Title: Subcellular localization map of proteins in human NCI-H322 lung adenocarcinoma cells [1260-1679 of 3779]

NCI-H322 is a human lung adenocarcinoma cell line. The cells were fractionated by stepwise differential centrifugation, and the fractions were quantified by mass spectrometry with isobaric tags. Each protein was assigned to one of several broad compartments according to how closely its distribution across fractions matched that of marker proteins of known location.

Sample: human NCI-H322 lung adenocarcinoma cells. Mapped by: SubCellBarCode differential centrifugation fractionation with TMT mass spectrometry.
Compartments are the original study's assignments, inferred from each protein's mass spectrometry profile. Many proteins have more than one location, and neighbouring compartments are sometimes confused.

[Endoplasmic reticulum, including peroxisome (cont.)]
Gene	Accession	Name	Note
CDS2	O95674	Phosphatidate cytidylyltransferase 2	
CEPT1	Q9Y6K0	Choline/ethanolaminephosphotransferase 1	
CERK	Q8TCT0	Ceramide kinase	UniProt's location: cytoplasm and cell membrane
CERS1	P27544	Ceramide synthase 1	
CERS6	Q6ZMG9	Ceramide synthase 6	
CHPT1	Q8WUD6	Cholinephosphotransferase 1	UniProt's location: Golgi
CIB1	Q99828	Calcium and integrin-binding protein 1	
CKAP4	Q07065	Cytoskeleton-associated protein 4	
CLCC1	Q96S66	Chloride channel CLIC-like protein 1	
CLGN	O14967	Calmegin	
CLPTM1	O96005	Putative lipid scramblase CLPTM1	
CLPTM1L	Q96KA5	Lipid scramblase CLPTM1L	
CNEP1R1	Q8N9A8	Nuclear envelope phosphatase-regulatory subunit 1	UniProt's location: nucleus and cytoplasm
CNST	Q6PJW8	Consortin	UniProt's location: cell membrane and Golgi
CNTN1	Q12860	Contactin-1	UniProt's location: cell membrane
CRELD1	Q96HD1	Protein disulfide isomerase CRELD1	
CSNK1G3	Q9Y6M4	Casein kinase I isoform gamma-3	UniProt's location: cytoplasm
CSPG5	O95196	Chondroitin sulfate proteoglycan 5	
CYB5B	O43169	Cytochrome b5 type B	UniProt's location: mitochondrion
CYB5R3	P00387	NADH-cytochrome b5 reductase 3	
CYP20A1	Q6UW02	Cytochrome P450 20A1	
CYP2S1	Q96SQ9	Cytochrome P450 2S1	
CYP51A1	Q16850	Lanosterol 14-alpha demethylase	
DDOST	P39656	Dolichyl-diphosphooligosaccharide--protein glycosyltransferase 48 kDa subunit	
DDRGK1	Q96HY6	DDRGK domain-containing protein 1	
DEGS1	O15121	Sphingolipid delta(4)-desaturase DES1	
DERL2	Q9GZP9	Derlin-2	
DHCR24	Q15392	Delta(24)-sterol reductase	
DHRS3	O75911	Short-chain dehydrogenase/reductase 3	
DHRS7	Q9Y394	Dehydrogenase/reductase SDR family member 7	
DNAJB12	Q9NXW2	DnaJ homolog subfamily B member 12	
DNAJB14	Q8TBM8	DnaJ homolog subfamily B member 14	
DNAJC1	Q96KC8	DnaJ homolog subfamily C member 1	
DNAJC16	Q9Y2G8	DnaJ homolog subfamily C member 16	
DNAJC5	Q9H3Z4	DnaJ homolog subfamily C member 5	UniProt's location: cytoplasm and cytosol
DOLPP1	Q86YN1	Dolichyldiphosphatase 1	
DPY19L1	Q2PZI1	Protein C-mannosyl-transferase DPY19L1	
DPY19L3	Q6ZPD9	Protein C-mannosyl-transferase DPY19L3	
EBP	Q15125	3-beta-hydroxysteroid-Delta(8),Delta(7)-isomerase	
EI24	O14681	Etoposide-induced protein 2.4 homolog	
EIF2AK3	Q9NZJ5	Eukaryotic translation initiation factor 2-alpha kinase 3	
ELMOD2	Q8IZ81	ELMO domain-containing protein 2	
ELOVL1	Q9BW60	Very long chain fatty acid elongase 1	
ELOVL5	Q9NYP7	Very long chain fatty acid elongase 5	
EMC10	Q5UCC4	ER membrane protein complex subunit 10	
EMC2	Q15006	ER membrane protein complex subunit 2	
EMC3	Q9P0I2	ER membrane protein complex subunit 3	
EMC4	Q5J8M3	ER membrane protein complex subunit 4	
EPHX1	P07099	Epoxide hydrolase 1	
EPHX4	Q8IUS5	Epoxide hydrolase 4	
ERLEC1	Q96DZ1	Endoplasmic reticulum lectin 1	
ERLIN1	O75477	Erlin-1	
ERLIN2	O94905	Erlin-2	
ERMP1	Q7Z2K6	Endoplasmic reticulum metallopeptidase 1	
ERN1	O75460	Serine/threonine-protein kinase/endoribonuclease IRE1	
EXT2	Q93063	Exostosin-2	
F3	P13726	Tissue factor	
FADS1	O60427	Acyl-CoA (8-3)-desaturase	
FADS2	O95864	Acyl-CoA 6-desaturase	
FAF2	Q96CS3	FAS-associated factor 2	
FITM2	Q8N6M3	Acyl-coenzyme A diphosphatase FITM2	
FLOT1	O75955	Flotillin-1	UniProt's location: cell membrane and endosome
FNDC3A	Q9Y2H6	Fibronectin type-III domain-containing protein 3A	UniProt's location: Golgi
FNDC3B	Q53EP0	Fibronectin type III domain-containing protein 3B	
FOLR1	P15328	Folate receptor alpha	UniProt's location: cell membrane and apical cell membrane
GDE1	Q9NZC3	Glycerophosphodiester phosphodiesterase 1	UniProt's location: cell membrane and cytoplasmic vesicle membrane
GDPD1	Q8N9F7	Lysophospholipase D GDPD1	
GGCX	P38435	Vitamin K-dependent gamma-carboxylase	
GLIPR2	Q9H4G4	Golgi-associated plant pathogenesis-related protein 1	UniProt's location: Golgi
GNAZ	P19086	Guanine nucleotide-binding protein G(z) subunit alpha	
GPC4	O75487	Glypican-4	UniProt's location: cell membrane and secreted
GPX8	Q8TED1	Probable glutathione peroxidase 8	
GRAMD1A	Q96CP6	Protein Aster-A	
GRAMD4	Q6IC98	GRAM domain-containing protein 4	
HERPUD1	Q15011	Homocysteine-responsive endoplasmic reticulum-resident ubiquitin-like domain member 1 protein	
HLA-A	P04439	HLA class I histocompatibility antigen, A alpha chain	
HLA-C	P10321	HLA class I histocompatibility antigen, C alpha chain	
HM13	Q8TCT9	Signal peptide peptidase	
HMOX2	P30519	Heme oxygenase 2	
HSD17B7	P56937	3-keto-steroid reductase/17-beta-hydroxysteroid dehydrogenase 7	
IKBIP	Q70UQ0	Inhibitor of nuclear factor kappa-B kinase-interacting protein	
IL6ST	P40189	Interleukin-6 receptor subunit beta	UniProt's location: cell membrane and secreted
ILVBL	A1L0T0	2-hydroxyacyl-CoA lyase 2	
ITGB5	P18084	Integrin beta-5	UniProt's location: cell membrane
ITGB6	P18564	Integrin beta-6	UniProt's location: cell membrane and cell junction
ITPR2	Q14571	Inositol 1,4,5-trisphosphate-gated calcium channel ITPR2	
ITPR3	Q14573	Inositol 1,4,5-trisphosphate-gated calcium channel ITPR3	
JAGN1	Q8N5M9	Protein jagunal homolog 1	
KDSR	Q06136	3-ketodihydrosphingosine reductase	
KRTCAP2	Q8N6L1	Dolichyl-diphosphooligosaccharide--protein glycosyltransferase subunit KCP2	
KTN1	Q86UP2	Kinectin	
LACTB	P83111	Serine beta-lactamase-like protein LACTB, mitochondrial	UniProt's location: mitochondrion
LMBR1	Q8WVP7	Limb region 1 protein homolog	
LPCAT1	Q8NF37	Lysophosphatidylcholine acyltransferase 1	
LPCAT2	Q7L5N7	Lysophosphatidylcholine acyltransferase 2	
LPCAT4	Q643R3	Lysophospholipid acyltransferase LPCAT4	
LPGAT1	Q92604	Acyl-CoA:lysophosphatidylglycerol acyltransferase 1	
LSG1	Q9H089	Large subunit GTPase 1 homolog	
LYPD3	O95274	Ly6/PLAUR domain-containing protein 3	UniProt's location: cell membrane
MBLAC2	Q68D91	Acyl-coenzyme A thioesterase MBLAC2	
MBOAT2	Q6ZWT7	Membrane-bound glycerophospholipid O-acyltransferase 2	
MBOAT7	Q96N66	Membrane-bound acylglycerophosphatidylinositol O-acyltransferase MBOAT7	
METTL9	Q9H1A3	Protein-L-histidine N-pros-methyltransferase	
MIA3	Q5JRA6	Transport and Golgi organization protein 1 homolog	
MLEC	Q14165	Malectin	
MMGT1	Q8N4V1	ER membrane protein complex subunit 5	
MOSPD2	Q8NHP6	Motile sperm domain-containing protein 2	
MRPL17	Q9NRX2	Large ribosomal subunit protein bL17m	UniProt's location: mitochondrion
MRPL32	Q9BYC8	Large ribosomal subunit protein bL32m	UniProt's location: mitochondrion
MRPL34	Q9BQ48	Large ribosomal subunit protein bL34m	UniProt's location: mitochondrion
MRPL36	Q9P0J6	Large ribosomal subunit protein bL36m	UniProt's location: mitochondrion
MRPL43	Q8N983	Large ribosomal subunit protein mL43	UniProt's location: mitochondrion
MSMO1	Q15800	Methylsterol monooxygenase 1	
MXRA7	P84157	Matrix-remodeling-associated protein 7	
NBAS	A2RRP1	NBAS subunit of NRZ tethering complex	
NCEH1	Q6PIU2	Neutral cholesterol ester hydrolase 1	
NCLN	Q969V3	BOS complex subunit NCLN	
NCSTN	Q92542	Nicastrin	
NFXL1	Q6ZNB6	NF-X1-type zinc finger protein NFXL1	
NIPA1	Q7RTP0	Magnesium transporter NIPA1	UniProt's location: cell membrane and early endosome
NOMO1	Q15155	BOS complex subunit NOMO1	
NSDHL	Q15738	Sterol-4-alpha-carboxylate 3-dehydrogenase, decarboxylating	
NUS1	Q96E22	Dehydrodolichyl diphosphate synthase complex subunit NUS1	
OS9	Q13438	Protein OS-9	
OSTC	Q9NRP0	Oligosaccharyltransferase complex subunit OSTC	
PARP16	Q8N5Y8	Protein mono-ADP-ribosyltransferase PARP16	
PCYOX1	Q9UHG3	Prenylcysteine oxidase 1	UniProt's location: lysosome
PCYOX1L	Q8NBM8	Prenylcysteine oxidase 1-like	UniProt's location: secreted
PEX10	O60683	Peroxisome biogenesis factor 10	
PEX26	Q7Z412	Peroxisome assembly protein 26	
PGAP1	Q75T13	GPI inositol-deacylase	
PGRMC2	O15173	Membrane-associated progesterone receptor component 2	
PIGA	P37287	Phosphatidylinositol N-acetylglucosaminyltransferase subunit A	
PIGN	O95427	GPI ethanolamine phosphate transferase 1	
PIGS	Q96S52	GPI-anchor transamidase component PIGS	
PKD2	Q13563	Polycystin-2	
PLAUR	Q03405	Urokinase plasminogen activator surface receptor	UniProt's location: cell membrane and cell projection
PLXNA1	Q9UIW2	Plexin-A1	UniProt's location: cell membrane
POMK	Q9H5K3	Protein O-mannose kinase	
PON2	Q15165	Serum paraoxonase/arylesterase 2	
POR	P16435	NADPH--cytochrome P450 reductase	
PRR11	Q96HE9	Proline-rich protein 11	UniProt's location: cytoplasm and nucleus
PTDSS1	P48651	Phosphatidylserine synthase 1	
PTDSS2	Q9BVG9	Phosphatidylserine synthase 2	
PTPN1	P18031	Tyrosine-protein phosphatase non-receptor type 1	
PUSL1	Q8N0Z8	tRNA pseudouridine synthase-like 1	
RAB10	P61026	Ras-related protein Rab-10	
RAB18	Q9NP72	Ras-related protein Rab-18	
RAB24	Q969Q5	Ras-related protein Rab-24	UniProt's location: cytoplasm and cytosol
RAB35	Q15286	Ras-related protein Rab-35	UniProt's location: cell membrane and membrane
RAB3D	O95716	Ras-related protein Rab-3D	UniProt's location: cell membrane
RAB5C	P51148	Ras-related protein Rab-5C	UniProt's location: cell membrane and early endosome membrane
RAB8B	Q92930	Ras-related protein Rab-8B	UniProt's location: cell membrane and cytoplasmic vesicle
RAP1A	P62834	Ras-related protein Rap-1A	UniProt's location: cell membrane and cytoplasm
RAP2B	P61225	Ras-related protein Rap-2b	UniProt's location: recycling endosome membrane
RDH11	Q8TC12	Retinol dehydrogenase 11	
RHOB	P62745	Rho-related GTP-binding protein RhoB	UniProt's location: late endosome membrane and cell membrane
RINT1	Q6NUQ1	RAD50-interacting protein 1	
RNF139	Q8WU17	E3 ubiquitin-protein ligase RNF139	
RNF170	Q96K19	E3 ubiquitin-protein ligase RNF170	
RNF5	Q99942	E3 ubiquitin-protein ligase RNF5	
RPN1	P04843	Dolichyl-diphosphooligosaccharide--protein glycosyltransferase subunit 1	
RPN2	P04844	Dolichyl-diphosphooligosaccharide--protein glycosyltransferase subunit 2	
SCD	O00767	Stearoyl-CoA desaturase	
SCD5	Q86SK9	Stearoyl-CoA desaturase 5	
SEC11A	P67812	Signal peptidase complex catalytic subunit SEC11A	
SEC11C	Q9BY50	Signal peptidase complex catalytic subunit SEC11C	
SEC61A1	P61619	Protein transport protein Sec61 subunit alpha isoform 1	
SEC61G	P60059	Protein transport protein Sec61 subunit gamma	
SEC63	Q9UGP8	Translocation protein SEC63 homolog	
SEL1L	Q9UBV2	Protein sel-1 homolog 1	
SGPL1	O95470	Sphingosine-1-phosphate lyase 1	
SGPP1	Q9BX95	Sphingosine-1-phosphate phosphatase 1	
SLC27A2	O14975	Long-chain fatty acid transport protein 2	
SLC27A4	Q6P1M0	Long-chain fatty acid transport protein 4	
SLC2A3	P11169	Solute carrier family 2, facilitated glucose transporter member 3	UniProt's location: cell membrane and perikaryon
SLC33A1	O00400	Acetyl-coenzyme A transporter 1	
SLC37A4	O43826	Glucose-6-phosphate exchanger SLC37A4	
SLC39A7	Q92504	Zinc transporter SLC39A7	
SLMAP	Q14BN4	Sarcolemmal membrane-associated protein	
SOAT1	P35610	Sterol O-acyltransferase 1	
SPCS1	Q9Y6A9	Signal peptidase complex subunit 1	
SPCS2	Q15005	Signal peptidase complex subunit 2	
SPCS3	P61009	Signal peptidase complex subunit 3	
SPTLC2	O15270	Serine palmitoyltransferase 2	
SQLE	Q14534	Squalene monooxygenase	
SREBF2	Q12772	Sterol regulatory element-binding protein 2	
SRPRB	Q9Y5M8	Signal recognition particle receptor subunit beta	
SSR1	P43307	Translocon-associated protein subunit alpha	
SSR3	Q9UNL2	Translocon-associated protein subunit gamma	
SSR4	P51571	Translocon-associated protein subunit delta	
STIM2	Q9P246	Stromal interaction molecule 2	
STT3A	P46977	Dolichyl-diphosphooligosaccharide--protein glycosyltransferase subunit STT3A	
STT3B	Q8TCJ2	Dolichyl-diphosphooligosaccharide--protein glycosyltransferase subunit STT3B	
STX18	Q9P2W9	Syntaxin-18	
SUCO	Q9UBS9	SUN domain-containing ossification factor	
SYT7	O43581	Synaptotagmin-7	
SYVN1	Q86TM6	E3 ubiquitin-protein ligase synoviolin	
TAP1	Q03518	Antigen peptide transporter 1	
TAPT1	Q6NXT6	Transmembrane anterior posterior transformation protein 1 homolog	UniProt's location: cytoplasm and cytoskeleton
TCTN3	Q6NUS6	Tectonic-3	
TECR	Q9NZ01	Very-long-chain enoyl-CoA reductase	
TEX264	Q9Y6I9	Testis-expressed protein 264	
TFB1M	Q8WVM0	Dimethyladenosine transferase 1, mitochondrial	UniProt's location: mitochondrion
THEM6	Q8WUY1	Protein THEM6	UniProt's location: secreted
TM2D3	Q9BRN9	TM2 domain-containing protein 3	
TMBIM6	P55061	Bax inhibitor 1	
TMEM120A	Q9BXJ8	Transmembrane protein 120A	
TMEM120B	A0PK00	Transmembrane protein 120B	UniProt's location: nucleus
TMEM128	Q5BJH2	Transmembrane protein 128	
TMEM147	Q9BVK8	BOS complex subunit TMEM147	
TMEM161B	Q8NDZ6	Transmembrane protein 161B	UniProt's location: cell membrane
TMEM164	Q5U3C3	Transmembrane protein 164	
TMEM222	Q9H0R3	Transmembrane protein 222	
TMEM230	Q96A57	Transmembrane protein 230	
TMEM245	Q9H330	Transmembrane protein 245	
TMEM259	Q4ZIN3	Membralin	
TMEM38B	Q9NVV0	Trimeric intracellular cation channel type B	
TMEM39A	Q9NV64	Transmembrane protein 39A	
TMEM39B	Q9GZU3	Transmembrane protein 39B	
TMEM41A	Q96HV5	Transmembrane protein 41A	
TMEM41B	Q5BJD5	Transmembrane protein 41B	
TMEM43	Q9BTV4	Transmembrane protein 43	
TMEM50A	O95807	Transmembrane protein 50A	
TMEM97	Q5BJF2	Sigma intracellular receptor 2	
TMPPE	Q6ZT21	Transmembrane protein with metallophosphoesterase domain	
TMTC3	Q6ZXV5	Protein O-mannosyl-transferase TMTC3	
TMUB2	Q71RG4	Transmembrane and ubiquitin-like domain-containing protein 2	
TMX2	Q9Y320	Thioredoxin-related transmembrane protein 2	
TMX3	Q96JJ7	Protein disulfide-isomerase TMX3	
TNFRSF10A	O00220	Tumor necrosis factor receptor superfamily member 10A	UniProt's location: cell membrane and membrane raft
TNFRSF10B	O14763	Tumor necrosis factor receptor superfamily member 10B	
TOR1A	O14656	Torsin-1A	
TOR1AIP2	Q9H496	Torsin-1A-interacting protein 2, isoform IFRG15	
TRAM1	Q15629	Translocating chain-associated membrane protein 1	
TRUB2	O95900	Pseudouridylate synthase TRUB2, mitochondrial	UniProt's location: mitochondrion
TTC13	Q8NBP0	Tetratricopeptide repeat protein 13	
TTC17	Q96AE7	Tetratricopeptide repeat protein 17	UniProt's location: cytoplasm and cell membrane
TXNDC15	Q96J42	Thioredoxin domain-containing protein 15	UniProt's location: cell projection and cilium membrane
TYW1	Q9NV66	S-adenosyl-L-methionine-dependent tRNA 4-demethylwyosine synthase TYW1	
UBE2G2	P60604	Ubiquitin-conjugating enzyme E2 G2	
UBE2J1	Q9Y385	Ubiquitin-conjugating enzyme E2 J1	
UBE2J2	Q8N2K1	Ubiquitin-conjugating enzyme E2 J2	
UBXN4	Q92575	UBX domain-containing protein 4	
UFL1	O94874	E3 UFM1-protein ligase 1	
UFSP2	Q9NUQ7	Ufm1-specific protease 2	
UNC93B1	Q9H1C4	Protein unc-93 homolog B1	
USE1	Q9NZ43	Vesicle transport protein USE1	
USP33	Q8TEY7	Ubiquitin carboxyl-terminal hydrolase 33	UniProt's location: cytoplasm and perinuclear region
VAPA	Q9P0L0	Vesicle-associated membrane protein-associated protein A	
VAPB	O95292	Vesicle-associated membrane protein-associated protein B/C	
VEZT	Q9HBM0	Vezatin	UniProt's location: cell membrane and cell projection
VKORC1L1	Q8N0U8	Vitamin K epoxide reductase complex subunit 1-like protein 1	
VMA22	Q96NT0	Vacuolar ATPase assembly protein VMA22	
VMP1	Q96GC9	Vacuole membrane protein 1	
WLS	Q5T9L3	Protein wntless homolog	
ZDHHC20	Q5W0Z9	Palmitoyltransferase ZDHHC20	
ZDHHC6	Q9H6R6	Palmitoyltransferase ZDHHC6	
ZMPSTE24	O75844	CAAX prenyl protease 1 homolog	

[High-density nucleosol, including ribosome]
Gene	Accession	Protein	Note
AGO1	Q9UL18	Protein argonaute-1	
AGO2	Q9UKV8	Protein argonaute-2	
AGO3	Q9H9G7	Protein argonaute-3	
AHDC1	Q5TGY3	Transcription factor Gibbin	
AIMP1	Q12904	Aminoacyl tRNA synthase complex-interacting multifunctional protein 1	
AIMP2	Q13155	Aminoacyl tRNA synthase complex-interacting multifunctional protein 2	
ALDH16A1	Q8IZ83	Aldehyde dehydrogenase family 16 member A1	
ALKBH2	Q6NS38	DNA oxidative demethylase ALKBH2	
APOBEC3C	Q9NRW3	DNA dC->dU-editing enzyme APOBEC-3C	
APTX	Q7Z2E3	Aprataxin	
ARID2	Q68CP9	AT-rich interactive domain-containing protein 2	
ASTE1	Q2TB18	Single-strand DNA endonuclease ASTE1	
ASXL1	Q8IXJ9	Polycomb group protein ASXL1	
ASXL2	Q76L83	Putative Polycomb group protein ASXL2	
ATXN7	O15265	Ataxin-7	
ATXN7L2	Q5T6C5	Ataxin-7-like protein 2	
ATXN7L3	Q14CW9	Ataxin-7-like protein 3	
BAP1	Q92560	Ubiquitin carboxyl-terminal hydrolase BAP1	
BARD1	Q99728	BRCA1-associated RING domain protein 1	
BAZ1A	Q9NRL2	Bromodomain adjacent to zinc finger domain protein 1A	
BBX	Q8WY36	HMG box transcription factor BBX	
BCAS2	O75934	Pre-mRNA-splicing factor SPF27	
BDP1	A6H8Y1	Transcription factor TFIIIB component B'' homolog	
BLM	P54132	RecQ-like DNA helicase BLM	
BRCA1	P38398	Breast cancer type 1 susceptibility protein	
BRD7	Q9NPI1	Bromodomain-containing protein 7	
BUD13	Q9BRD0	BUD13 homolog	
C18orf21	Q32NC0	UPF0711 protein C18orf21	
C19orf53	Q9UNZ5	Leydig cell tumor 10 kDa protein homolog	
CAPRIN1	Q14444	Caprin-1	
CASC3	O15234	Protein CASC3	
CBX4	O00257	E3 SUMO-protein ligase CBX4	
CBX6	O95503	Chromobox protein homolog 6	
CCDC106	Q9BWC9	Coiled-coil domain-containing protein 106	
CDC27	P30260	Cell division cycle protein 27 homolog	
CDC5L	Q99459	Cell division cycle 5-like protein	
CDK13	Q14004	Cyclin-dependent kinase 13	
CDK2AP1	O14519	Cyclin-dependent kinase 2-associated protein 1	
CELF1	Q92879	CUGBP Elav-like family member 1	
CHD3	Q12873	Chromodomain-helicase-DNA-binding protein 3	
CHD6	Q8TD26	Chromodomain-helicase-DNA-binding protein 6	
CHD7	Q9P2D1	Chromodomain-helicase-DNA-binding protein 7	
CHLSN	Q9BRJ6	Protein cholesin	UniProt's location: secreted
CIRBP	Q14011	Cold-inducible RNA-binding protein	
CKAP2L	Q8IYA6	Cytoskeleton-associated protein 2-like	
CMAS	Q8NFW8	N-acylneuraminate cytidylyltransferase	
CMSS1	Q9BQ75	Protein CMSS1	
CTCF	P49711	Transcriptional repressor CTCF	
DCP2	Q8IU60	m7GpppN-mRNA hydrolase	
DDX20	Q9UHI6	Probable ATP-dependent RNA helicase DDX20	
DDX23	Q9BUQ8	Probable ATP-dependent RNA helicase DDX23	
DDX3X	O00571	ATP-dependent RNA helicase DDX3X	
DDX5	P17844	Probable ATP-dependent RNA helicase DDX5	
DDX55	Q8NHQ9	ATP-dependent RNA helicase DDX55	
DDX6	P26196	Probable ATP-dependent RNA helicase DDX6	
DERA	Q9Y315	Deoxyribose-phosphate aldolase	
DGCR8	Q8WYQ5	Microprocessor complex subunit DGCR8	
DHX29	Q7Z478	ATP-dependent RNA helicase DHX29	
DHX36	Q9H2U1	ATP-dependent DNA/RNA helicase DHX36	
DHX37	Q8IY37	Probable ATP-dependent RNA helicase DHX37	
DHX57	Q6P158	Putative ATP-dependent RNA helicase DHX57	
DICER1	Q9UPY3	Endoribonuclease Dicer	
DIMT1	Q9UNQ2	Dimethyladenosine transferase	
DNTTIP1	Q9H147	Deoxynucleotidyltransferase terminal-interacting protein 1	
DROSHA	Q9NRR4	Ribonuclease 3	
EDC4	Q6P2E9	Enhancer of mRNA-decapping protein 4	
EIF2AK2	P19525	Interferon-induced, double-stranded RNA-activated protein kinase	
EIF2S2	P20042	Eukaryotic translation initiation factor 2 subunit 2	
EME1	Q96AY2	Structure-specific endonuclease subunit EME1	
ERCC6	Q03468	DNA excision repair protein ERCC-6	
ERI1	Q8IV48	3'-5' exoribonuclease 1	
ESCO2	Q56NI9	N-acetyltransferase ESCO2	
EXOSC1	Q9Y3B2	Exosome complex component CSL4	
EXOSC10	Q01780	Exosome complex component 10	
EXOSC2	Q13868	Exosome complex component RRP4	
EXOSC3	Q9NQT5	Exosome complex component RRP40	
EXOSC4	Q9NPD3	Exosome complex component RRP41	
EXOSC5	Q9NQT4	Exosome complex component RRP46	
EXOSC6	Q5RKV6	Exosome complex component MTR3	
EXOSC7	Q15024	Exosome complex component RRP42	
EXOSC8	Q96B26	Exosome complex component RRP43	
EXOSC9	Q06265	Exosome complex component RRP45	
EZH1	Q92800	Histone-lysine N-methyltransferase EZH1	
FAM120A	Q9NZB2	Constitutive coactivator of PPAR-gamma-like protein 1	
FAM120C	Q9NX05	Constitutive coactivator of PPAR-gamma-like protein 2	
FAM204A	Q9H8W3	Protein FAM204A	
FAM98A	Q8NCA5	Protein FAM98A	
FAU	P62861	Ubiquitin-like FUBI-ribosomal protein eS30 fusion protein	
FBXO45	P0C2W1	F-box/SPRY domain-containing protein 1	
FIZ1	Q96SL8	Flt3-interacting zinc finger protein 1	
FMR1	Q06787	Fragile X messenger ribonucleoprotein 1	
FXR1	P51114	RNA-binding protein FXR1	
FXR2	P51116	RNA-binding protein FXR2	
G3BP1	Q13283	Ras GTPase-activating protein-binding protein 1	
G3BP2	Q9UN86	Ras GTPase-activating protein-binding protein 2	
GATAD1	Q8WUU5	GATA zinc finger domain-containing protein 1	
GEMIN2	O14893	Gem-associated protein 2	
GON4L	Q3T8J9	GON-4-like protein	
GPATCH4	Q5T3I0	G patch domain-containing protein 4	
GTF3C2	Q8WUA4	General transcription factor 3C polypeptide 2	
GTF3C4	Q9UKN8	General transcription factor 3C polypeptide 4	
GYG1	P46976	Glycogenin-1	
GYS1	P13807	Glycogen [starch] synthase, muscle	
GZF1	Q9H116	GDNF-inducible zinc finger protein 1	
HELZ	P42694	Probable helicase with zinc finger domain	
HELZ2	Q9BYK8	3'-5' exoribonuclease HELZ2	
HNRNPA0	Q13151	Heterogeneous nuclear ribonucleoprotein A0	
HNRNPAB	Q99729	Heterogeneous nuclear ribonucleoprotein A/B	
HNRNPD	Q14103	Heterogeneous nuclear ribonucleoprotein D0	
HNRNPF	P52597	Heterogeneous nuclear ribonucleoprotein F	
HNRNPM	P52272	Heterogeneous nuclear ribonucleoprotein M	
HNRNPU	Q00839	Heterogeneous nuclear ribonucleoprotein U	
HNRNPUL1	Q9BUJ2	Heterogeneous nuclear ribonucleoprotein U-like protein 1	
IBTK	Q9P2D0	Inhibitor of Bruton tyrosine kinase	
IGF2BP1	Q9NZI8	Insulin-like growth factor 2 mRNA-binding protein 1	
IGF2BP2	Q9Y6M1	Insulin-like growth factor 2 mRNA-binding protein 2	
IGF2BP3	O00425	Insulin-like growth factor 2 mRNA-binding protein 3	
IGHMBP2	P38935	DNA-binding protein SMUBP-2	
ING1	Q9UK53	Inhibitor of growth protein 1	
JARID2	Q92833	Protein Jumonji	
KDM2B	Q8NHM5	Lysine-specific demethylase 2B	
KIF18A	Q8NI77	Kinesin-like protein KIF18A	
KIN	O60870	DNA/RNA-binding protein KIN17	
LARP1	Q6PKG0	La-related protein 1	
LARP1B	Q659C4	La-related protein 1B	
LARP4	Q71RC2	La-related protein 4	
LARP4B	Q92615	La-related protein 4B	
LLPH	Q9BRT6	Protein LLP homolog	
LSM11	P83369	U7 snRNA-associated Sm-like protein LSm11	
LSM14B	Q9BX40	Protein LSM14 homolog B	
LYAR	Q9NX58	Cell growth-regulating nucleolar protein	
MBD3	O95983	Methyl-CpG-binding domain protein 3	
MBD4	O95243	Methyl-CpG-binding domain protein 4	
MCM10	Q7L590	Protein MCM10 homolog	
MED10	Q9BTT4	Mediator of RNA polymerase II transcription subunit 10	
MED12	Q93074	Mediator of RNA polymerase II transcription subunit 12	
MED13	Q9UHV7	Mediator of RNA polymerase II transcription subunit 13	
MED13L	Q71F56	Mediator of RNA polymerase II transcription subunit 13-like	
MED19	A0JLT2	Mediator of RNA polymerase II transcription subunit 19	
MED24	O75448	Mediator of RNA polymerase II transcription subunit 24	
METTL16	Q86W50	RNA N(6)-adenosine-methyltransferase METTL16	
MIOS	Q9NXC5	GATOR2 complex protein MIOS	UniProt's location: lysosome
MKRN1	Q9UHC7	E3 ubiquitin-protein ligase makorin-1	
MORF4L2	Q15014	Mortality factor 4-like protein 2	
MOV10	Q9HCE1	Helicase MOV-10	
MPHOSPH6	Q99547	M-phase phosphoprotein 6	
MSI1	O43347	RNA-binding protein Musashi homolog 1	
MSI2	Q96DH6	RNA-binding protein Musashi homolog 2	
MSL1	Q68DK7	Male-specific lethal 1 homolog	
MSL2	Q9HCI7	E3 ubiquitin-protein ligase MSL2	
MSL3	Q8N5Y2	MSL complex subunit 3	
MTBP	Q96DY7	Mdm2-binding protein	
MUS81	Q96NY9	Structure-specific endonuclease subunit MUS81	
MYNN	Q9NPC7	Myoneurin	
NCBP1	Q09161	Nuclear cap-binding protein subunit 1	
NCBP2	P52298	Nuclear cap-binding protein subunit 2	
NCL	P19338	Nucleolin	
NFX1	Q12986	Transcriptional repressor NF-X1	
NMNAT1	Q9HAN9	Nicotinamide/nicotinic acid mononucleotide adenylyltransferase 1	
NOL12	Q9UGY1	Nucleolar protein 12	
NOM1	Q5C9Z4	Nucleolar MIF4G domain-containing protein 1	